## Ceramide and glycosylceramide species in bovine corpus luteum lipid droplets

Ceramides are the core sphingolipids from which sphingomyelins and glycosphingolipids are built. Here, lipid droplets were floated from cow corpus luteum homogenate on a sucrose gradient, and ceramides, hexosyl-, glucosyl- and lactosylceramides and sphingoid bases in their extracts were measured by targeted LC-MS/MS.

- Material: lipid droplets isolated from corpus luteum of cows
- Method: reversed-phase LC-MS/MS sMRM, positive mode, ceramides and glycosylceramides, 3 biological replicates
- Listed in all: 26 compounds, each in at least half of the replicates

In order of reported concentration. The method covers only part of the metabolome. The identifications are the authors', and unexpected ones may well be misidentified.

1. Cer 18:1;O2/24:1
2. Cer 18:1;O2/16:0
3. HexCer 18:1;O2/16:0
4. Cer 18:0;O2/16:0
5. GlcCer 18:1;O2/24:0
6. Cer 18:1;O2/16:0;O
7. GlcCer 18:1;O2/22:0
8. LacCer 18:1;O2/16:0
9. GlcCer 18:1;O2/24:1
10. Cer 18:1;O2/18:1
11. Cer 18:1;O2/14:0
12. GlcCer 18:1;O2/18:0
13. Cer 16:1;O2/16:0
14. Cer 18:2;O2/16:0
15. Sphinganine  detected in 2 of 3
16. GlcCer 18:1;O2/20:0  detected in 2 of 3
17. Cer 18:2;O2/18:1
18. GlcCer 18:1;O2/14:0
19. Cer 18:2;O2/22:1
20. LacCer 18:1;O2/18:0  detected in 2 of 3
21. LacCer 18:1;O2/18:1  detected in 2 of 3
22. GlcCer 18:1;O2/18:1  detected in 2 of 3
23. Cer 18:2;O2/20:1  detected in 2 of 3
24. Cer 16:1;O2/18:0  detected in 2 of 3
25. Cer 18:2;O2/20:0  detected in 2 of 3
26. LacCer 18:1;O2/26:0  detected in 2 of 3

Two ceramides, Cer 18:1;O2/24:1 and 18:1;O2/16:0, far outrank the rest. Glucosyl-, hexosyl- and lactosylceramides and the sphingoid base sphinganine are all present at much lower levels.